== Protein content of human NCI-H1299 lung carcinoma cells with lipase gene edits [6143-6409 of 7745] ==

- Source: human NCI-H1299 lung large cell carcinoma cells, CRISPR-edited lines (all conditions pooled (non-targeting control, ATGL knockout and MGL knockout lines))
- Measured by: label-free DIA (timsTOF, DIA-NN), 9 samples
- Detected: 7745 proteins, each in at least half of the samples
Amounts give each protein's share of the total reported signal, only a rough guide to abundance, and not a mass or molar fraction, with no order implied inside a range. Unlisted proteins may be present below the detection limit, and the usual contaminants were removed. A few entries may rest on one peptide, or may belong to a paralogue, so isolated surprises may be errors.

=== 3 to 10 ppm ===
- Monoacylglycerol lipase ABHD6 (ABHD6) [Q9BV23]
- Acyl-CoA dehydrogenase family member 10 (ACAD10) [Q6JQN1]
- Acyl-coenzyme A thioesterase 11 (ACOT11) [Q8WXI4]
- Aftiphilin (AFTPH) [Q6ULP2]
- 1-acyl-sn-glycerol-3-phosphate acyltransferase delta (AGPAT4) [Q9NRZ5]
- Alpha-ketoglutarate-dependent dioxygenase alkB homolog 7, mitochondrial (ALKBH7) [Q9BT30]
- Alsin (ALS2) [Q96Q42]
- Alpha-methylacyl-CoA racemase (AMACR) [Q9UHK6]
- Ankyrin repeat domain-containing protein 46 (ANKRD46) [Q86W74]
- Ankyrin repeat domain-containing protein 49 (ANKRD49) [Q8WVL7]
- AP-4 complex subunit beta-1 (AP4B1) [Q9Y6B7]
- Amyloid-beta A4 precursor protein-binding family A member 2 (APBA2) [Q99767]
- Armadillo repeat-containing X-linked protein 5 (ARMCX5) [Q6P1M9]
- Cyclic AMP-dependent transcription factor ATF-6 alpha (ATF6) [P18850]
- Ubiquitin-like protein ATG12 (ATG12) [O94817]
- Copper-transporting ATPase 2 (ATP7B) [P35670]
- Attractin (ATRN) [O75882]
- Beta-1,4-galactosyltransferase 7 (B4GALT7) [Q9UBV7]
- B9 domain-containing protein 1 (B9D1) [Q9UPM9]
- Transcription regulator protein BACH1 (BACH1) [O14867]
- B-cell CLL/lymphoma 7 protein family member C (BCL7C) [Q8WUZ0]
- B-cell CLL/lymphoma 9 protein (BCL9) [O00512]
- BCL-6 corepressor-like protein 1 (BCORL1) [Q5H9F3]
- Betaine--homocysteine S-methyltransferase 1 (BHMT) [Q93088]
- Bridge-like lipid transfer protein family member 2 (BLTP2) [Q14667]
- Bridge-like lipid transfer protein family member 3B (BLTP3B) [A0JNW5]
- Serine/threonine-protein kinase B-raf (BRAF) [P15056]
- Breast cancer type 2 susceptibility protein (BRCA2) [P51587]
- Complement C3 (C3) [P01024]
- Calcium/calmodulin-dependent protein kinase type 1D (CAMK1D) [Q8IU85]
- Caspase-9 (CASP9) [P55211]
- Coiled-coil domain-containing protein 90B, mitochondrial (CCDC90B) [Q9GZT6]
- Cyclin-C (CCNC) [P24863]
- CD82 antigen (CD82) [P27701]
- CDAN1-interacting nuclease 1 (CDIN1) [Q9Y2V0]
- Cyclin-dependent kinase 13 (CDK13) [Q14004]
- Cyclin-dependent kinase 17 (CDK17) [Q00537]
- Cyclin-dependent kinase 4 inhibitor D (CDKN2D) [P55273]
- Centromere protein K (CENPK) [Q9BS16]
- Centrosomal protein of 78 kDa (CEP78) [Q5JTW2]
- Chondroitin sulfate synthase 2 (CHPF) [Q8IZ52]
- CBY1-interacting BAR domain-containing protein 1 (CIBAR1) [A1XBS5]
- CLK4-associating serine/arginine rich protein (CLASRP) [Q8N2M8]
- Claudin-1 (CLDN1) [O95832]
- C-type lectin domain family 11 member A (CLEC11A) [Q9Y240]
- Calmegin (CLGN) [O14967]
- COMM domain-containing protein 7 (COMMD7) [Q86VX2]
- Cytochrome c oxidase subunit 6A1, mitochondrial (COX6A1) [P12074]
- Carboxypeptidase A1 (CPA1/CPB1) [P15085]
- Ceramide-1-phosphate transfer protein (CPTP) [Q5TA50]
- Protein disulfide isomerase CRELD2 (CRELD2) [Q6UXH1]
- Cysteine-rich motor neuron 1 protein (CRIM1) [Q9NZV1]
- Very large A-kinase anchor protein (CRYBG3) [Q68DQ2]
- Casein kinase I isoform epsilon (CSNK1E) [P49674]
- Cystatin-C (CST3) [P01034]
- CST complex subunit CTC1 (CTC1) [Q2NKJ3]
- Ubiquitin carboxyl-terminal hydrolase CYLD (CYLD) [Q9NQC7]
- Disabled homolog 2-interacting protein (DAB2IP) [Q5VWQ8]
- DDB1- and CUL4-associated factor 10 (DCAF10) [Q5QP82]
- Phospholipase DDHD1 (DDHD1) [Q8NEL9]
- Probable ATP-dependent RNA helicase DDX59 (DDX59) [Q5T1V6]
- GATOR1 complex protein DEPDC5 (DEPDC5) [O75140]
- Deubiquitinase DESI2 (DESI2) [Q9BSY9]
- Diacylglycerol kinase zeta (DGKZ) [Q13574]
- Putative pre-mRNA-splicing factor ATP-dependent RNA helicase DHX32 (DHX32) [Q7L7V1]
- Disco-interacting protein 2 homolog A (DIP2A) [Q14689]
- Dynamin-3 (DNM3) [Q9UQ16]
- Dual specificity protein phosphatase 23 (DUSP23) [Q9BVJ7]
- Segment polarity protein dishevelled homolog DVL-1 (DVL1/DVL1P1) [O14640]
- E2F-associated phosphoprotein (EAPP) [Q56P03]
- Ephrin-B1 (EFNB1) [P98172]
- EH domain-binding protein 1 (EHBP1) [Q8NDI1]
- Eukaryotic initiation factor 4A-II (EIF4A2) [Q14240]
- Eukaryotic translation initiation factor 4E-binding protein 2 (EIF4EBP2) [Q13542]
- Cytosolic endo-beta-N-acetylglucosaminidase (ENGASE) [Q8NFI3]
- DNA excision repair protein ERCC-8 (ERCC8) [Q13216]
- Ecotropic viral integration site 5 protein homolog (EVI5) [O60447]
- Fanconi anemia core complex-associated protein 20 (FAAP20) [Q6NZ36]
- Myelin-associated neurite-outgrowth inhibitor (FAM168B) [A1KXE4]
- Protein FAM234B (FAM234B) [A2RU67]
- Protein FAM241B (FAM241B) [Q96D05]
- Tumor necrosis factor receptor superfamily member 6 (FAS) [P25445]
- Fibrillin-1 (FBN1) [P35555]
- F-box/LRR-repeat protein 20 (FBXL20) [Q96IG2]
- F-box/WD repeat-containing protein 5 (FBXW5) [Q969U6]
- F-box/WD repeat-containing protein 8 (FBXW8) [Q8N3Y1]
- Protein fem-1 homolog B (FEM1B) [Q9UK73]
- FHF complex subunit HOOK-interacting protein 2B (FHIP2B) [Q86V87]
- Fructosamine-3-kinase (FN3K) [Q9H479]
- Forkhead box protein J2 (FOXJ2) [Q9P0K8]
- Fibroblast growth factor receptor substrate 2 (FRS2) [Q8WU20]
- 40S small subunit processome assembly factor 1 (FSAF1) [Q8NDD1]
- 2-amino-3-ketobutyrate coenzyme A ligase, mitochondrial (GCAT) [O75600]
- ADP-ribosylation factor-binding protein GGA3 (GGA3) [Q9NZ52]
- Guanine nucleotide-binding protein subunit alpha-12 (GNA12) [Q03113]
- Golgi phosphoprotein 3-like (GOLPH3L) [Q9H4A5]
- Vasculin-like protein 1 (GPBP1L1) [Q9HC44]
- G protein-coupled receptor kinase 6 (GRK6) [P43250]
- Progranulin (GRN) [P28799]
- GTP-binding protein 2 (GTPBP2) [Q9BX10]
- Factor VII-activating protease (HABP2) [Q14520]
- HAUS augmin-like complex subunit 7 (HAUS7) [Q99871]
- Hemoglobin subunit theta-1 (HBQ1) [P09105]
- DNA helicase B (HELB) [Q8NG08]
- Methyltransferase HEMK2 (HEMK2) [Q9Y5N5]
- Homocysteine-responsive endoplasmic reticulum-resident ubiquitin-like domain member 2 protein (HERPUD2) [Q9BSE4]
- BLOC-2 complex member HPS5 (HPS5) [Q9UPZ3]
- Antiviral innate immune response effector IFIT1 (IFIT1) [P09914]
- Interferon-induced protein with tetratricopeptide repeats 3 (IFIT3) [O14879]
- Intraflagellar transport protein 140 homolog (IFT140) [Q96RY7]
- Intraflagellar transport protein 43 homolog (IFT43) [Q96FT9]
- Intraflagellar transport protein 56 (IFT56) [A0AVF1]
- Influenza virus NS1A-binding protein (IVNS1ABP) [Q9Y6Y0]
- Potassium voltage-gated channel subfamily KQT member 5 (KCNQ5) [Q9NR82]
- BTB/POZ domain-containing protein KCTD14 (KCTD14) [Q9BQ13]
- Kelch-like protein 12 (KLHL12) [Q53G59]
- DNA ligase 4 (LIG4) [P49917]
- Lipoyl amidotransferase LIPT1, mitochondrial (LIPT1) [Q9Y234]
- LIX1-like protein (LIX1L) [Q8IVB5]
- Protein LMBR1L (LMBR1L/LMBR1) [Q6UX01]
- Acyl-CoA:lysophosphatidylglycerol acyltransferase 1 (LPGAT1) [Q92604]
- Leucine-rich repeat and calponin homology domain-containing protein 2 (LRCH2) [Q5VUJ6]
- Volume-regulated anion channel subunit LRRC8D (LRRC8D) [Q7L1W4]
- Epididymis-specific alpha-mannosidase (MAN2B2) [Q9Y2E5]
- Mitogen-activated protein kinase 12 (MAPK12) [P53778]
- C-Jun-amino-terminal kinase-interacting protein 3 (MAPK8IP3) [Q9UPT6]
- Microtubule-associated protein tau (MAPT) [P10636]
- Methyl-CpG-binding domain protein 1 (MBD1) [Q9UIS9]
- MAP3K12-binding inhibitory protein 1 (MBIP) [Q9NS73]
- Microspherule protein 1 (MCRS1) [Q96EZ8]
- Histone-lysine N-methyltransferase MECOM (MECOM) [Q03112]
- Mediator of RNA polymerase II transcription subunit 11 (MED11) [Q9P086]
- Methionine aminopeptidase 1D, mitochondrial (METAP1D) [Q6UB28]
- MIF4G domain-containing protein (MIF4GD) [A9UHW6]
- Malonyl-CoA decarboxylase, mitochondrial (MLYCD) [O95822]
- Methylmalonic aciduria type A protein, mitochondrial (MMAA) [Q8IVH4]
- Matrix metalloproteinase-14 (MMP14) [P50281]
- MOB kinase activator 3A (MOB3A) [Q96BX8]
- Vacuolar fusion protein MON1 homolog A (MON1A) [Q86VX9]
- Myb/SANT-like DNA-binding domain-containing protein 2 (MSANTD2) [Q6P1R3]
- Cytochrome b (MT-CYB) [P00156]
- Transcription termination factor 1, mitochondrial (MTERF1) [Q99551]
- Metal-response element-binding transcription factor 2 (MTF2) [Q9Y483]
- Mitochondrial ribosome-associated GTPase 2 (MTG2) [Q9H4K7]
- Adenine DNA glycosylase (MUTYH) [Q9UIF7]
- E3 ubiquitin-protein ligase MYCBP2 (MYCBP2) [O75592]
- Myosin light chain 6B (MYL6B) [P14649]
- Deubiquitinase MYSM1 (MYSM1) [Q5VVJ2]
- Mitotic-spindle organizing protein 2B (MZT2B/MZT2A) [Q6NZ67]
- N-alpha-acetyltransferase 38, NatC auxiliary subunit (NAA38) [Q9BRA0]
- Cytoplasmic protein NCK2 (NCK2) [O43639]
- Nuclear receptor coactivator 4 (NCOA4) [Q13772]
- Bifunctional heparan sulfate N-deacetylase/N-sulfotransferase 1 (NDST1) [P52848]
- Neuralized-like protein 4 (NEURL4) [Q96JN8]
- Nuclear factor of activated T-cells, cytoplasmic 3 (NFATC3) [Q12968]
- Na(+)/H(+) exchange regulatory cofactor NHE-RF2 (NHERF2) [Q15599]
- Histone-lysine N-methyltransferase NSD3 (NSD3) [Q9BZ95]
- Uridine diphosphate glucose pyrophosphatase NUDT22 (NUDT22) [Q9BRQ3]
- Obscurin-like protein 1 (OBSL1) [O75147]
- Endoplasmic reticulum protein SC65 (P3H4) [Q92791]
- Poly [ADP-ribose] polymerase 2 (PARP2) [Q9UGN5]
- [Pyruvate dehydrogenase [acetyl-transferring]]-phosphatase 2, mitochondrial (PDP2) [Q9P2J9]
- 6-phosphofructo-2-kinase/fructose-2,6-bisphosphatase 2 (PFKFB2) [O60825]
- Phosphatase and actin regulator 2 (PHACTR2) [O75167]
- PHD finger protein 1 (PHF1) [O43189]
- Pleckstrin homology-like domain family B member 3 (PHLDB3) [Q6NSJ2]
- Phytanoyl-CoA dioxygenase, peroxisomal (PHYH) [O14832]
- Membrane-associated phosphatidylinositol transfer protein 1 (PITPNM1) [O00562]
- Serine/threonine-protein kinase N3 (PKN3) [Q6P5Z2]
- Plakophilin-2 (PKP2) [Q99959]
- Lysosomal phospholipase A and acyltransferase (PLA2G15) [Q8NCC3]
- Pleckstrin homology domain-containing family A member 3 (PLEKHA3) [Q9HB20]
- Patatin-like phospholipase domain-containing protein 2 (PNPLA2) [Q96AD5]
- Protein O-glucosyltransferase 2 (POGLUT2) [Q6UW63]
- DNA-directed RNA polymerase I subunit RPA12 (POLR1H) [Q9P1U0]
- Nuclear envelope pore membrane protein POM 121 (POM121) [Q96HA1]
- E3 ubiquitin-protein ligase PPP1R11 (PPP1R11) [O60927]
- Protein phosphatase 1 regulatory subunit 12C (PPP1R12C) [Q9BZL4]
- Serine/threonine-protein phosphatase 2A 56 kDa regulatory subunit beta isoform (PPP2R5B) [Q15173]
- PR domain zinc finger protein 2 (PRDM2) [Q13029]
- 5'-AMP-activated protein kinase catalytic subunit alpha-2 (PRKAA2) [P54646]
- Serine/threonine-protein kinase D1 (PRKD1) [Q15139]
- Peroxiredoxin-like 2C (PRXL2C) [Q7RTV5]
- tRNA pseudouridine synthase-like 1 (PUSL1) [Q8N0Z8]
- Rab11 family-interacting protein 5 (RAB11FIP5) [Q9BXF6]
- Ras-related protein Rab-2B (RAB2B) [Q8WUD1]
- GEL complex subunit OPTI (RAB5IF) [Q9BUV8]
- Cell cycle checkpoint protein RAD17 (RAD17) [O75943]
- Helicase ARIP4 (RAD54L2) [Q9Y4B4]
- Ran guanine nucleotide release factor (RANGRF) [Q9HD47]
- Ras association domain-containing protein 1 (RASSF1) [Q9NS23]
- Receptor expression-enhancing protein 3 (REEP3) [Q6NUK4]
- DNA-binding protein RFX5 (RFX5) [P48382]
- Ral guanine nucleotide dissociation stimulator-like 2 (RGL2) [O15211]
- E3 ubiquitin-protein ligase RLIM (RLIM) [Q9NVW2]
- Ribonuclease H1 (RNASEH1) [O60930]
- RUN domain-containing protein 1 (RUNDC1) [Q96C34]
- S phase cyclin A-associated protein in the endoplasmic reticulum (SCAPER) [Q9BY12]
- Stromal cell-derived factor 2 (SDF2) [Q99470]
- Vesicle-trafficking protein SEC22a (SEC22A) [Q96IW7]
- Semaphorin-4C (SEMA4C) [Q9C0C4]
- Sentrin-specific protease 6 (SENP6) [Q9GZR1]
- Histone-lysine N-methyltransferase SETD2 (SETD2) [Q9BYW2]
- Shugoshin 2 (SGO2) [Q562F6]
- SH3 domain-containing protein 19 (SH3D19) [Q5HYK7]
- E3 ubiquitin-protein ligase SH3RF2 (SH3RF2) [Q8TEC5]
- Serine/threonine-protein kinase SIK2 (SIK2) [Q9H0K1]
- MFS-type transporter SLC18B1 (SLC18B1) [Q6NT16]
- Brain mitochondrial carrier protein 1 (SLC25A14) [O95258]
- Proton-coupled zinc antiporter SLC30A5 (SLC30A5) [Q8TAD4]
- Glucose-6-phosphate exchanger SLC37A4 (SLC37A4) [O43826]
- Neutral amino acid transporter 9 (SLC38A9) [Q8NBW4]
- Structural maintenance of chromosomes protein 1B (SMC1B) [Q8NDV3]
- Essential MCU regulator, mitochondrial (SMDT1) [Q9H4I9]
- Nonsense-mediated mRNA decay factor SMG5 (SMG5) [Q9UPR3]
- Small integral membrane protein 12 (SMIM12) [Q96EX1]
- Cyclic GMP-AMP phosphodiesterase SMPDL3A (SMPDL3A) [Q92484]
- Ankyrin repeat domain-containing protein SOWAHC (SOWAHC) [Q53LP3]
- Sterol regulatory element-binding protein 1 (SREBF1) [P36956]
- SS18-like protein 2 (SS18L2) [Q9UHA2]
- Afadin- and alpha-actinin-binding protein (SSX2IP) [Q9Y2D8]
- StAR-related lipid transfer protein 7, mitochondrial (STARD7) [Q9NQZ5]
- Starch-binding domain-containing protein 1 (STBD1) [O95210]
- Serine/threonine-protein kinase 17B (STK17B) [O94768]
- TATA box-binding protein-associated factor RNA polymerase I subunit D (TAF1D) [Q9H5J8]
- Threonine--tRNA ligase 2, cytoplasmic (TARS3) [A2RTX5]
- Tax1-binding protein 1 (TAX1BP1) [Q86VP1]
- TBC1 domain family member 20 (TBC1D20) [Q96BZ9]
- Tyrosine-protein kinase Tec (TEC) [P42680]
- Homeobox protein TGIF1 (TGIF1) [Q15583]
- Transducin-like enhancer protein 3 (TLE3) [Q04726]
- Complex I assembly factor TMEM126B, mitochondrial (TMEM126B) [Q8IUX1]
- BOS complex subunit TMEM147 (TMEM147) [Q9BVK8]
- Transmembrane protein 161A (TMEM161A) [Q9NX61]
- Mechanosensitive cation channel TMEM63A (TMEM63A) [O94886]
- Activated CDC42 kinase 1 (TNK2) [Q07912]
- Trinucleotide repeat-containing gene 18 protein (TNRC18) [O15417]
- Tumor protein D53 (TPD52L1) [Q16890]
- Trafficking protein particle complex subunit 9 (TRAPPC9) [Q96Q05]
- tRNA (cytosine(38)-C(5))-methyltransferase (TRDMT1) [O14717]
- E3 ubiquitin-protein ligase TRIM62 (TRIM62) [Q9BVG3]
- Mitochondrial tRNA-specific 2-thiouridylase 1 (TRMU) [O75648]
- Tetratricopeptide repeat protein 12 (TTC12) [Q9H892]
- Tubulin monoglutamylase TTLL4 (TTLL4) [Q14679]
- Twinkle mtDNA helicase (TWNK) [Q96RR1]
- Ubiquitin-conjugating enzyme E2 B (UBE2B) [P63146]
- Uridine-cytidine kinase 1 (UCK1) [Q9HA47]
- BRCA1-A complex subunit RAP80 (UIMC1) [Q96RL1]
- Ubiquinol-cytochrome c reductase complex assembly factor 5 (UQCC5) [Q8WVI0]
- Vesicle-associated membrane protein 2 (VAMP2) [P63027]
- Vacuolar ATPase assembly protein VMA12 (VMA12) [Q8N511]
- NEDD4-like E3 ubiquitin-protein ligase WWP2 (WWP2) [O00308]
- Zinc finger and BTB domain-containing protein 21 (ZBTB21) [Q9ULJ3]
- Zinc finger CCCH-type antiviral protein 1-like (ZC3HAV1L) [Q96H79]
- Palmitoyltransferase ZDHHC12 (ZDHHC12) [Q96GR4]
- Zinc finger homeobox protein 4 (ZFHX4) [Q86UP3]
- Zinc finger protein 1 homolog (ZFP1) [Q6P2D0]
- Zinc finger protein with KRAB and SCAN domains 1 (ZKSCAN1) [P17029]
- Zinc finger MYND domain-containing protein 11 (ZMYND11) [Q15326]
- Zinc finger protein OZF (ZNF146) [Q15072]
- Zinc finger protein 281 (ZNF281) [Q9Y2X9]
- Zinc finger protein 414 (ZNF414) [Q96IQ9]
- Zinc finger protein 511 (ZNF511) [Q8NB15]
- Zinc finger protein 629 (ZNF629) [Q9UEG4]
- Zinc finger protein 644 (ZNF644) [Q9H582]
- Zinc finger HIT domain-containing protein 1 (ZNHIT1) [O43257]
- DNA annealing helicase and endonuclease ZRANB3 (ZRANB3) [Q5FWF4]